Schizosaccharomyces pombe rpl35 (Large ribosomal subunit protein uL29)

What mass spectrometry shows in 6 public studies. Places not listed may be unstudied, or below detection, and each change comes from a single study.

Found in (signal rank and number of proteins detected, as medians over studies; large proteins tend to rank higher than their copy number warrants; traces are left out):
cultured cells	#160 of 1800 (4 studies, 50 to 460)

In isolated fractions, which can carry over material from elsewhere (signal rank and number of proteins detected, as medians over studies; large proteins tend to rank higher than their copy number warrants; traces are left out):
cultured cells, culture medium	#360 of 2800 (1 study)

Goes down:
phosphate-free medium for 4 h vs before starvation [Schizosaccharomyces pombe whole-cell lysates]: 1.3-fold
phosphate-free medium for 8 h vs before starvation [Schizosaccharomyces pombe whole-cell lysates]: 2.2-fold
phosphate-free medium for 12 h vs before starvation [Schizosaccharomyces pombe whole-cell lysates]: 2.6-fold
phosphate-free medium for 24 h vs before starvation [Schizosaccharomyces pombe whole-cell lysates]: 3.3-fold
phosphate starvation for 12 h vs phosphate-replete medium [culture medium of Schizosaccharomyces pombe cells grown in defined synthetic medium for 12 h]: 1.9-fold (n=3)